# A8K8N5 (cDNA FLJ76940, highly similar to Homo sapiens ubiquitin specific peptidase 8 (USP8), mRNA) in Homo sapiens

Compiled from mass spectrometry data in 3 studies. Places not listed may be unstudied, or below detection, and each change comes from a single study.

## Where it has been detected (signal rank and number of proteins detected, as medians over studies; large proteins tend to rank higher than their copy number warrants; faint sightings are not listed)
T2 cells | #1600 of 4700 (1 study)
T24 cells | #3200 of 5700 (1 study)
gingival fibroblasts (Homo sapiens with Human alphaherpesvirus 1) | #3100 of 5200 (1 study)